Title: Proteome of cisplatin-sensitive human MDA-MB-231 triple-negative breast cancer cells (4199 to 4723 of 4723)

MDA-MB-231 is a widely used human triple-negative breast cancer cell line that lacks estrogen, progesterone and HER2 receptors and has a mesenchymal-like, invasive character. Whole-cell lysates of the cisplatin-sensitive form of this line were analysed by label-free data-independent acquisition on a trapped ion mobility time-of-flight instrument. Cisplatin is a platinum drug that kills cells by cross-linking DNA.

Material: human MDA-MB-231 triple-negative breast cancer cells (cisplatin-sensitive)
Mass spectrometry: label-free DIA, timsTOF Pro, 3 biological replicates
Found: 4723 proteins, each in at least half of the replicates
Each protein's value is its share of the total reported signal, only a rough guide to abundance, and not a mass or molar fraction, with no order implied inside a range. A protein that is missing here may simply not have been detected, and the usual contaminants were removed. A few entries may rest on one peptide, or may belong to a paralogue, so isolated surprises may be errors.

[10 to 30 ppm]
symbol	description
ACBD6	Acyl-CoA-binding domain-containing protein 6
ACTR6	Actin-related protein 6
AHCTF1	Protein ELYS
AQP1	Aquaporin-1
ARID4A	AT-rich interactive domain-containing protein 4A
ARID4B	AT-rich interactive domain-containing protein 4B
ATG4B	Cysteine protease ATG4B
ATRN	Attractin
BCL9L	B-cell CLL/lymphoma 9-like protein
BIN3	Bridging integrator 3
BRI3	Membrane protein BRI3
CARS2	Probable cysteine--tRNA ligase, mitochondrial
CCND1	G1/S-specific cyclin-D1
CHUK	Inhibitor of nuclear factor kappa-B kinase subunit alpha
CIRBP	Cold-inducible RNA-binding protein
CNOT11	CCR4-NOT transcription complex subunit 11
COG1	Conserved oligomeric Golgi complex subunit 1
COQ5	2-methoxy-6-polyprenyl-1,4-benzoquinol methylase, mitochondrial
COQ6	Ubiquinone biosynthesis monooxygenase COQ6, mitochondrial
CREBBP	CREB-binding protein
CRLS1	Cardiolipin synthase (CMP-forming)
DCLK2	Serine/threonine-protein kinase DCLK2
DENND4B	DENN domain-containing protein 4B
DHX32	Putative pre-mRNA-splicing factor ATP-dependent RNA helicase DHX32
DHX35	Probable ATP-dependent RNA helicase DHX35
DHX8	ATP-dependent RNA helicase DHX8
EIF2S3B	Eukaryotic translation initiation factor 2 subunit 3B
FADS3	Fatty acid desaturase 3
FAM234A	Protein FAM234A
FPGS	Folylpolyglutamate synthase, mitochondrial
FZD7	Frizzled-7
GPAM	Glycerol-3-phosphate acyltransferase 1, mitochondrial
GPBP1	Vasculin
GRK4/GRK5/GRK6	G protein-coupled receptor kinase 4
HPCA	Neuron-specific calcium-binding protein hippocalcin
INTS14	Integrator complex subunit 14
KDM4A	Lysine-specific demethylase 4A
KIAA1217	Sickle tail protein homolog
KIFBP	KIF-binding protein
LACTB	Serine beta-lactamase-like protein LACTB, mitochondrial
LPIN2	Phosphatidate phosphatase LPIN2
LRP10	Low-density lipoprotein receptor-related protein 10
MAP6	Microtubule-associated protein 6
MCUR1	Mitochondrial calcium uniporter regulator 1
MEIS1/MEIS2	Homeobox protein Meis1
MGAT2	Alpha-1,6-mannosyl-glycoprotein 2-beta-N-acetylglucosaminyltransferase
MIER3	Mesoderm induction early response protein 3
MNAT1	CDK-activating kinase assembly factor MAT1
MND1	Meiotic nuclear division protein 1 homolog
MRTFB	Myocardin-related transcription factor B
MTFP1	Mitochondrial fission process protein 1
MXRA8	Matrix remodeling-associated protein 8
NDUFAF7	Protein arginine methyltransferase NDUFAF7, mitochondrial
NDUFB9	NADH dehydrogenase [ubiquinone] 1 beta subcomplex subunit 9
NFAT5	Nuclear factor of activated T-cells 5
NKAP	NF-kappa-B-activating protein
NKIRAS2	NF-kappa-B inhibitor-interacting Ras-like protein 2
NSD3	Histone-lysine N-methyltransferase NSD3
NSDHL	Sterol-4-alpha-carboxylate 3-dehydrogenase, decarboxylating
NUBP2	Cytosolic Fe-S cluster assembly factor NUBP2
OGDHL	2-oxoglutarate dehydrogenase-like, mitochondrial
ORM2	Alpha-1-acid glycoprotein 2
PAM	Peptidyl-glycine alpha-amidating monooxygenase
PHF19	PHD finger protein 19
PLEKHA1	Pleckstrin homology domain-containing family A member 1
POLR1D	DNA-directed RNA polymerases I and III subunit RPAC2
PRKRIP1	PRKR-interacting protein 1
PTPRS	Receptor-type tyrosine-protein phosphatase S
RAB3IP	Rab-3A-interacting protein
RACGAP1	Rac GTPase-activating protein 1
RBM12B	RNA-binding protein 12B
RHBDF2	Inactive rhomboid protein 2
RNF11	RING finger protein 11
RNF41	E3 ubiquitin-protein ligase NRDP1
RTCA	RNA 3'-terminal phosphate cyclase
SH2B1	SH2B adapter protein 1
SIPA1L3	Signal-induced proliferation-associated 1-like protein 3
SLC44A1	Choline transporter-like protein 1
SNX14	Sorting nexin-14
SP2	Transcription factor Sp2
SRL	Sarcalumenin
TBC1D8B	TBC1 domain family member 8B
TCF12	Transcription factor 12
TMED8	Protein TMED8
TNRC6B	Trinucleotide repeat-containing gene 6B protein
TPSB2/TPSAB1	Tryptase beta-2
TRPC4AP	Short transient receptor potential channel 4-associated protein
TRPV2	Transient receptor potential cation channel subfamily V member 2
TSC2	Tuberin
TTC5	Tetratricopeptide repeat protein 5
UBR1	E3 ubiquitin-protein ligase UBR1
VRK3	Serine/threonine-protein kinase VRK3
WASHC3	WASH complex subunit 3
WDR45	WD repeat domain phosphoinositide-interacting protein 4
ZDHHC13	Palmitoyltransferase ZDHHC13
ZGPAT	Zinc finger CCCH-type with G patch domain-containing protein
ZMYM2	Zinc finger MYM-type protein 2

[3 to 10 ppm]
gene name	description
AATF	Protein AATF
ABI2	Abl interactor 2
ABLIM1	Actin-binding LIM protein 1
ACBD5/ACBD4	Acyl-CoA-binding domain-containing protein 5
ACOX1	Peroxisomal acyl-coenzyme A oxidase 1
ADAR	Double-stranded RNA-specific adenosine deaminase
ADAT2	tRNA-specific adenosine deaminase 2
ADNP2	Activity-dependent neuroprotector homeobox protein 2
ADPRH	ADP-ribosylhydrolase ARH1
AEN	Apoptosis-enhancing nuclease
AHDC1	Transcription factor Gibbin
AHSA2P	Putative activator of 90 kDa heat shock protein ATPase homolog 2
ANAPC13	Anaphase-promoting complex subunit 13
ANK1	Ankyrin-1
ANKRD49	Ankyrin repeat domain-containing protein 49
AP4S1	AP-4 complex subunit sigma-1
APPL2	DCC-interacting protein 13-beta
ARHGAP22	Rho GTPase-activating protein 22
ARHGAP42	Rho GTPase-activating protein 42
ARHGEF10	Rho guanine nucleotide exchange factor 10
AS3MT	Arsenite methyltransferase
ATF6B	Cyclic AMP-dependent transcription factor ATF-6 beta
ATF7	Cyclic AMP-dependent transcription factor ATF-7
ATF7IP	Activating transcription factor 7-interacting protein 1
ATG4A	Cysteine protease ATG4A
ATG9A	Autophagy-related protein 9A
ATP2C1	Calcium-transporting ATPase type 2C member 1
ATP5PF	ATP synthase peripheral stalk subunit F6, mitochondrial
AURKB	Aurora kinase B
B3GALT6	Beta-1,3-galactosyltransferase 6
B3GNT2	N-acetyllactosaminide beta-1,3-N-acetylglucosaminyltransferase 2
BCAT2	Branched-chain-amino-acid aminotransferase, mitochondrial
BCL2L13	Bcl-2-like protein 13
BMI1	Polycomb complex protein BMI-1
BNIP2	BCL2/adenovirus E1B 19 kDa protein-interacting protein 2
BNIP3L	BCL2/adenovirus E1B 19 kDa protein-interacting protein 3-like
BPGM	Bisphosphoglycerate mutase
BRAP	BRCA1-associated protein
BRD1	Bromodomain-containing protein 1
BSDC1	BSD domain-containing protein 1
C8orf82	UPF0598 protein C8orf82
CA2	Carbonic anhydrase 2
CALCOCO1	Calcium-binding and coiled-coil domain-containing protein 1
CAMSAP1	Calmodulin-regulated spectrin-associated protein 1
CAMSAP2	Calmodulin-regulated spectrin-associated protein 2
CASKIN1/CASKIN2	Caskin-1
CASP2	Caspase-2
CAVIN2	Caveolae-associated protein 2
CBLL1	E3 ubiquitin-protein ligase Hakai
CCDC134	Coiled-coil domain-containing protein 134
CCDC50	Coiled-coil domain-containing protein 50
CCND2	G1/S-specific cyclin-D2
CCND3	G1/S-specific cyclin-D3
CCNK	Cyclin-K
CCNL1	Cyclin-L1
CDK14	Cyclin-dependent kinase 14
CDK16/CDK18	Cyclin-dependent kinase 16
CDK8/CDK19	Cyclin-dependent kinase 8
CDKL5/PRKD3/CDKL1/…	Cyclin-dependent kinase-like 5
CELSR3	Cadherin EGF LAG seven-pass G-type receptor 3
CENPE	Centromere-associated protein E
CENPF	Centromere protein F
CHM	Rab proteins geranylgeranyltransferase component A 1
CHPF	Chondroitin sulfate synthase 2
CIC	Protein capicua homolog
CILP2	Cartilage intermediate layer protein 2
CLPB	Mitochondrial disaggregase
CNOT7	CCR4-NOT transcription complex subunit 7
COIL	Coilin
CPNE7	Copine-7
CTSB	Cathepsin B
CUL7	Cullin-7
CYFIP2	Cytoplasmic FMR1-interacting protein 2
CYLD	Ubiquitin carboxyl-terminal hydrolase CYLD
CYP4B1	Cytochrome P450 4B1
CYSRT1	Cysteine-rich tail protein 1
CZIB	CXXC motif containing zinc binding protein
DAAM1	Disheveled-associated activator of morphogenesis 1
DAPK3	Death-associated protein kinase 3
DCP1A	mRNA-decapping enzyme 1A
DDAH2	Putative hydrolase DDAH2
DGKE	Diacylglycerol kinase epsilon
DHRS7B	Dehydrogenase/reductase SDR family member 7B
DIDO1	Death-inducer obliterator 1
DIP2A	Disco-interacting protein 2 homolog A
DIS3L2	DIS3-like exonuclease 2
DLGAP5	Disks large-associated protein 5
DNAJC16	DnaJ homolog subfamily C member 16
DPH6	Diphthine--ammonia ligase
DYNLRB1	Dynein light chain roadblock-type 1
DYRK1A	Dual specificity tyrosine-phosphorylation-regulated kinase 1A
DYSF	Dysferlin
EDEM2	ER degradation-enhancing alpha-mannosidase-like protein 2
EGLN1	Egl nine homolog 1
EHMT1	Histone-lysine N-methyltransferase EHMT1
EIF2AK3	Eukaryotic translation initiation factor 2-alpha kinase 3
EIF4EBP1	Eukaryotic translation initiation factor 4E-binding protein 1
ELMOD2	ELMO domain-containing protein 2
ERAP1	Endoplasmic reticulum aminopeptidase 1
EXT1	Exostosin-1
EXTL3	Exostosin-like 3
F9	Coagulation factor IX
FAH	Fumarylacetoacetase
FAHD1	Oxaloacetate tautomerase FAHD1, mitochondrial
FAM20B	Glycosaminoglycan xylosylkinase
FAM32A	Protein FAM32A
FAM83H	Protein FAM83H
FBXL20	F-box/LRR-repeat protein 20
FBXL8	F-box/LRR-repeat protein 8
FBXO7	F-box only protein 7
FEM1B	Protein fem-1 homolog B
FEZ2	Fasciculation and elongation protein zeta-2
FGFR1	Fibroblast growth factor receptor 1
FKBP7	Peptidyl-prolyl cis-trans isomerase FKBP7
FLAD1	FAD synthase
FNDC3A	Fibronectin type-III domain-containing protein 3A
FRRS1	Ferric-chelate reductase 1
FURIN	Furin
FXYD1	Phospholemman
GAA	Lysosomal alpha-glucosidase
GABARAPL1	Gamma-aminobutyric acid receptor-associated protein-like 1
GARRE1	Granule associated Rac and RHOG effector protein 1
GATD1	Glutamine amidotransferase-like class 1 domain-containing protein 1
GCC1	GRIP and coiled-coil domain-containing protein 1
GDAP2	Ganglioside-induced differentiation-associated protein 2
GGPS1	Geranylgeranyl pyrophosphate synthase
GIGYF1	GRB10-interacting GYF protein 1
GLT8D1	Glycosyltransferase 8 domain-containing protein 1
GLUL	Glutamine synthetase
GNPDA2	Glucosamine-6-phosphate deaminase 2
GOLT1B	Vesicle transport protein GOT1B
GPSM2	G-protein-signaling modulator 2
GRPEL2	GrpE protein homolog 2, mitochondrial
GTF2H4	General transcription factor IIH subunit 4
GUF1	Translation factor GUF1, mitochondrial
HARS2	Histidine--tRNA ligase, mitochondrial
HASPIN	Serine/threonine-protein kinase haspin
HDAC3	Histone deacetylase 3
HDDC3	Guanosine-3',5'-bis(diphosphate) 3'-pyrophosphohydrolase MESH1
HIF1AN	Hypoxia-inducible factor 1-alpha inhibitor
HMG20A	High mobility group protein 20A
HPS5	BLOC-2 complex member HPS5
HSPB1	Heat shock protein beta-1
HYCC1	Hyccin
HYPK	Huntingtin-interacting protein K
IFT20	Intraflagellar transport protein 20 homolog
ILVBL	2-hydroxyacyl-CoA lyase 2
INIP	SOSS complex subunit C
INPP5F	Phosphatidylinositide phosphatase SAC2
INTS5	Integrator complex subunit 5
IP6K1	Inositol hexakisphosphate kinase 1
IQCB1	IQ calmodulin-binding motif-containing protein 1
IRS2	Insulin receptor substrate 2
ISCU	Iron-sulfur cluster assembly enzyme ISCU
ITFG1	T-cell immunomodulatory protein
ITGA7	Integrin alpha-7
ITPRID2	Protein ITPRID2
ITPRIPL2	Inositol 1,4,5-trisphosphate receptor-interacting protein-like 2
JCHAIN	Immunoglobulin J chain
JUN	Transcription factor Jun
KANSL3	KAT8 regulatory NSL complex subunit 3
KATNB1	Katanin p80 WD40 repeat-containing subunit B1
KCTD9	BTB/POZ domain-containing protein KCTD9
KHDC4	KH homology domain-containing protein 4
KIDINS220	Kinase D-interacting substrate of 220 kDa
KIF7	Kinesin-like protein KIF7
KIFAP3	Kinesin-associated protein 3
KLHDC2	Kelch domain-containing protein 2
KYAT3	Kynurenine--oxoglutarate transaminase 3
LAMA3	Laminin subunit alpha-3
LAMB2	Laminin subunit beta-2
LAMC2	Laminin subunit gamma-2
LDAH	Lipid droplet-associated hydrolase
LDLR	Low-density lipoprotein receptor
LDLRAP1	Low density lipoprotein receptor adapter protein 1
LEPROT	Leptin receptor gene-related protein
LGALS8	Galectin-8
LIAS	Lipoyl synthase, mitochondrial
LIMK1	LIM domain kinase 1
LIN54	Protein lin-54 homolog
LMF2	Lipase maturation factor 2
LONP2	Lon protease homolog 2, peroxisomal
LRRC58	Leucine-rich repeat-containing protein 58
LRRC8A	Volume-regulated anion channel subunit LRRC8A
LTBP3	Latent-transforming growth factor beta-binding protein 3
LYZ	Lysozyme C
LZTR1	Leucine-zipper-like transcriptional regulator 1
MACO1	Macoilin
MAN1C1	Mannosyl-oligosaccharide 1,2-alpha-mannosidase IC
MAZ	Myc-associated zinc finger protein
MBOAT7	Membrane-bound acylglycerophosphatidylinositol O-acyltransferase MBOAT7
MCFD2	Multiple coagulation factor deficiency protein 2
MCRS1	Microspherule protein 1
MCUB	Calcium uniporter regulatory subunit MCUb, mitochondrial
MED13	Mediator of RNA polymerase II transcription subunit 13
MED22	Mediator of RNA polymerase II transcription subunit 22
MED25	Mediator of RNA polymerase II transcription subunit 25
MELK	Maternal embryonic leucine zipper kinase
MFF	Mitochondrial fission factor
MFN2	Mitofusin-2
MGAT1	Alpha-1,3-mannosyl-glycoprotein 2-beta-N-acetylglucosaminyltransferase
MGAT4B	Alpha-1,3-mannosyl-glycoprotein 4-beta-N-acetylglucosaminyltransferase B
MGAT5	Alpha-1,6-mannosylglycoprotein 6-beta-N-acetylglucosaminyltransferase A
MGST1	Microsomal glutathione S-transferase 1
MICALL2/MICALL1	MICAL-like protein 2
MINK1	Misshapen-like kinase 1
MIOS	GATOR2 complex protein MIOS
MLST8	Target of rapamycin complex subunit LST8
MPHOSPH8	M-phase phosphoprotein 8
MRC2	C-type mannose receptor 2
MRGBP	MRG/MORF4L-binding protein
MRPS25	Small ribosomal subunit protein mS25
MTMR9	Myotubularin-related protein 9
MYCBP2	E3 ubiquitin-protein ligase MYCBP2
MYOZ1	Myozenin-1
MZT1	Mitotic-spindle organizing protein 1
NAALAD2	N-acetylated-alpha-linked acidic dipeptidase 2
NAV1	Neuron navigator 1
NAXD	ATP-dependent (S)-NAD(P)H-hydrate dehydratase
NCAPD3	Condensin-2 complex subunit D3
NCOA4	Nuclear receptor coactivator 4
NCOR2	Nuclear receptor corepressor 2
NDST1	Bifunctional heparan sulfate N-deacetylase/N-sulfotransferase 1
NDUFAF6	NADH dehydrogenase (ubiquinone) complex I, assembly factor 6
NEU1	Sialidase-1
NF1	Neurofibromin
NFATC2IP	NFATC2-interacting protein
NGLY1	Peptide-N(4)-(N-acetyl-beta-glucosaminyl)asparagine amidase
NHSL3	NHS-like protein 3
NIF3L1	NIF3-like protein 1
NKTR	NK-tumor recognition protein
NOP9	Nucleolar protein 9
NOTCH1	Neurogenic locus notch homolog protein 1
NPM3	Nucleoplasmin-3
NQO1	NAD(P)H dehydrogenase [quinone] 1
NSMCE3	Non-structural maintenance of chromosomes element 3 homolog
OBSL1	Obscurin-like protein 1
OGFOD1	Prolyl 3-hydroxylase OGFOD1
OGN	Mimecan
OR2A14/OR2A5	Olfactory receptor 2A14
ORC6	Origin recognition complex subunit 6
OSBPL2	Oxysterol-binding protein-related protein 2
PAK1IP1	p21-activated protein kinase-interacting protein 1
PAN2	PAN2-PAN3 deadenylation complex catalytic subunit PAN2
PANK4	4'-phosphopantetheine phosphatase
PBX1	Pre-B-cell leukemia transcription factor 1
PCGF5	Polycomb group RING finger protein 5
PDP2	[Pyruvate dehydrogenase [acetyl-transferring]]-phosphatase 2, mitochondrial
PDPR	Pyruvate dehydrogenase phosphatase regulatory subunit, mitochondrial
PEA15	Astrocytic phosphoprotein PEA-15
PHKA2	Phosphorylase b kinase regulatory subunit alpha, liver isoform
PIP5K1C	Phosphatidylinositol 4-phosphate 5-kinase type-1 gamma
PKNOX1/PKNOX2	Homeobox protein PKNOX1
PLA2G15	Lysosomal phospholipase A and acyltransferase
POLQ	DNA polymerase theta
POLR3F	DNA-directed RNA polymerase III subunit RPC6
POMT2	Protein O-mannosyl-transferase 2
POU2F2/POU2F1/POU2F3	POU domain, class 2, transcription factor 2
PPM1F	Protein phosphatase 1F
PPP1R12C	Protein phosphatase 1 regulatory subunit 12C
PPP4R3B	Serine/threonine-protein phosphatase 4 regulatory subunit 3B
PPT2	Lysosomal thioesterase PPT2
PRCC	Proline-rich protein PRCC
PRKRA	Interferon-inducible double-stranded RNA-dependent protein kinase activator A
PRPF18	Pre-mRNA-splicing factor 18
PSMB8	Proteasome subunit beta type-8
PTGS1/PTGS2	Prostaglandin G/H synthase 1
PXK	PX domain-containing protein kinase-like protein
PYCR2	Pyrroline-5-carboxylate reductase 2
PYGO2	Pygopus homolog 2
R3HDM1	R3H domain-containing protein 1
RAB11FIP5	Rab11 family-interacting protein 5
RAB30	Ras-related protein Rab-30
RAB3A	Ras-related protein Rab-3A
RAB40C	Ras-related protein Rab-40C
RABEPK	Rab9 effector protein with kelch motifs
RAD1	Cell cycle checkpoint protein RAD1
RALGAPA1	Ral GTPase-activating protein subunit alpha-1
RAP2C	Ras-related protein Rap-2c
RBM42	RNA-binding protein 42
RBMX2	RNA-binding motif protein, X-linked 2
REPIN1	DNA-binding protein REPIN1
RETREG2	Reticulophagy regulator 2
RFXAP	Regulatory factor X-associated protein
RIC1	Guanine nucleotide exchange factor subunit RIC1
RIGI	Antiviral innate immune response receptor RIG-I
RIPK2	Receptor-interacting serine/threonine-protein kinase 2
RMDN1	Regulator of microtubule dynamics protein 1
RMND5A	E3 ubiquitin-protein transferase RMND5A
RNF215	RING finger protein 215
RNGTT	mRNA-capping enzyme
RP9	Retinitis pigmentosa 9 protein
RSRC1	Serine/Arginine-related protein 53
RUNX3/RUNX2	Runt-related transcription factor 3
SAMD1	Sterile alpha motif domain-containing protein 1
SAP130	Histone deacetylase complex subunit SAP130
SARAF	Store-operated calcium entry-associated regulatory factor
SCAI	Protein SCAI
SCARB1	Scavenger receptor class B member 1
SDF2	Stromal cell-derived factor 2
SEPTIN10	Septin-10
SETDB1	Histone-lysine N-methyltransferase SETDB1
SH3BP4	SH3 domain-binding protein 4
SH3BP5L	SH3 domain-binding protein 5-like
SIDT2	SID1 transmembrane family member 2
SIRT1	NAD-dependent protein deacetylase sirtuin-1
SLC25A32	Solute carrier family 25 member 32
SLC30A5	Proton-coupled zinc antiporter SLC30A5
SLC31A1	High affinity copper uptake protein 1
SLC38A2	Sodium-coupled neutral amino acid symporter 2
SLC9A8	Sodium/hydrogen exchanger 8
SMCR8	Guanine nucleotide exchange protein SMCR8
SMG1	Serine/threonine-protein kinase SMG1
STAC2	SH3 and cysteine-rich domain-containing protein 2
STAT2	Signal transducer and activator of transcription 2
STEAP2	Metalloreductase STEAP2
STON1	Stonin-1
STON2	Stonin-2
STX16	Syntaxin-16
SUPT7L	STAGA complex 65 subunit gamma
SUV39H1	Histone-lysine N-methyltransferase SUV39H1
SYF2	Pre-mRNA-splicing factor SYF2
TAF5	Transcription initiation factor TFIID subunit 5
TAF5L	TAF5-like RNA polymerase II p300/CBP-associated factor-associated factor 65 kDa subunit 5L
TAF8	Transcription initiation factor TFIID subunit 8
TAOK2	Serine/threonine-protein kinase TAO2
TAP1	Antigen peptide transporter 1
TBCK	TBC domain-containing protein kinase-like protein
TCF25	Ribosome quality control complex subunit TCF25
TFCP2	Alpha-globin transcription factor CP2
TGFBR1	TGF-beta receptor type-1
TGFBR3	Transforming growth factor beta receptor type 3
THBS1	Thrombospondin-1
THBS2	Thrombospondin-2
TLK2/TLK1	Serine/threonine-protein kinase tousled-like 2
TMEM245	Transmembrane protein 245
TNC	Tenascin
TNXB	Tenascin-X
TOR1AIP2	Torsin-1A-interacting protein 2, isoform IFRG15
TP53	Cellular tumor antigen p53
TPRG1L	Tumor protein p63-regulated gene 1-like protein
TRAPPC13	Trafficking protein particle complex subunit 13
TRAPPC2/TRAPPC2B	Trafficking protein particle complex subunit 2
TRAPPC9	Trafficking protein particle complex subunit 9
TRIM16L	Tripartite motif-containing protein 16-like protein
TRIT1	tRNA dimethylallyltransferase
TRPM7	Transient receptor potential cation channel subfamily M member 7
TTC4	Tetratricopeptide repeat protein 4
TUBAL3	Tubulin alpha chain-like 3
TXNDC15	Thioredoxin domain-containing protein 15
UBE3B	Ubiquitin-protein ligase E3B
UBR3	E3 ubiquitin-protein ligase UBR3
UBXN2B	UBX domain-containing protein 2B
UNC119	Protein unc-119 homolog A
UNC5B	Netrin receptor UNC5B
URB1	Nucleolar pre-ribosomal-associated protein 1
USP1	Ubiquitin carboxyl-terminal hydrolase 1
USP32	Ubiquitin carboxyl-terminal hydrolase 32
VANGL1	Vang-like protein 1
VMA12	Vacuolar ATPase assembly protein VMA12
VPS33B	Vacuolar protein sorting-associated protein 33B
VPS50	Syndetin
VPS51	Vacuolar protein sorting-associated protein 51 homolog
VPS53	Vacuolar protein sorting-associated protein 53 homolog
VPS8	Vacuolar protein sorting-associated protein 8 homolog
WDR13	WD repeat-containing protein 13
WDR35	WD repeat-containing protein 35
WIPI2	WD repeat domain phosphoinositide-interacting protein 2
WRN	Bifunctional 3'-5' exonuclease/ATP-dependent helicase WRN
XRCC6	X-ray repair cross-complementing protein 6
YBX3	Y-box-binding protein 3
YEATS2	YEATS domain-containing protein 2
YIF1A	Protein YIF1A
YPEL5	Protein yippee-like 5
ZBTB7A	Zinc finger and BTB domain-containing protein 7A
ZCCHC4	rRNA N(6)-adenosine-methyltransferase ZCCHC4
ZER1	Protein zer-1 homolog
ZFAND3	AN1-type zinc finger protein 3
ZFP62	Zinc finger protein 62 homolog
ZFP64	Zinc finger protein 64
ZFYVE26	Zinc finger FYVE domain-containing protein 26
ZMYM4	Zinc finger MYM-type protein 4
ZNF385A	Zinc finger protein 385A
ZNF579	Zinc finger protein 579
ZNF629	Zinc finger protein 629
ZNF771	Zinc finger protein 771
ZNHIT3	Zinc finger HIT domain-containing protein 3

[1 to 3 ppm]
gene name	protein name
ABCB11	Bile salt export pump
ALDH1B1	Aldehyde dehydrogenase X, mitochondrial
ANAPC11	Anaphase-promoting complex subunit 11
ANAPC16	Anaphase-promoting complex subunit 16
ARR3	Arrestin-C
CANT1	Soluble calcium-activated nucleotidase 1
CCNB2	G2/mitotic-specific cyclin-B2
CNP	2',3'-cyclic-nucleotide 3'-phosphodiesterase
COX17	Cytochrome c oxidase copper chaperone
ECD	Protein ecdysoneless homolog
FAM118B	Protein FAM118B
FARP2	FERM, ARHGEF and pleckstrin domain-containing protein 2
FBXO38	F-box only protein 38
FUCA2	Plasma alpha-L-fucosidase
GXYLT1	Glucoside xylosyltransferase 1
IL1RL2	Interleukin-1 receptor-like 2
MAST3	Microtubule-associated serine/threonine-protein kinase 3
MED29	Mediator of RNA polymerase II transcription subunit 29
MPDU1	Mannose-P-dolichol utilization defect 1 protein
MPI	Mannose-6-phosphate isomerase
PACC1	Proton-activated chloride channel
PDK2	[Pyruvate dehydrogenase (acetyl-transferring)] kinase isozyme 2, mitochondrial
PHKG2	Phosphorylase b kinase gamma catalytic chain, liver/testis isoform
PHLDA3	Pleckstrin homology-like domain family A member 3
POLR2J/POLR2J2/POLR2J3	DNA-directed RNA polymerase II subunit RPB11-a
PON1	Serum paraoxonase/arylesterase 1
PPP2R3C	Serine/threonine-protein phosphatase 2A regulatory subunit B'' subunit gamma
RAB43	Ras-related protein Rab-43
RAD18	E3 ubiquitin-protein ligase RAD18
RADIL	Ras-associating and dilute domain-containing protein
RNF149	E3 ubiquitin-protein ligase RNF149
RXRB	Retinoic acid receptor RXR-beta
SSNA1	Microtubule nucleation factor SSNA1
TFEB	Transcription factor EB
UBL7	Ubiquitin-like protein 7
UXS1	UDP-glucuronic acid decarboxylase 1
WLS	Protein wntless homolog
ZMAT3	Zinc finger matrin-type protein 3
ZNF503/ZNF703	Zinc finger protein 503
ZSCAN26	Zinc finger and SCAN domain-containing protein 26

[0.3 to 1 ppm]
symbol	protein name
DEF8	Differentially expressed in FDCP 8 homolog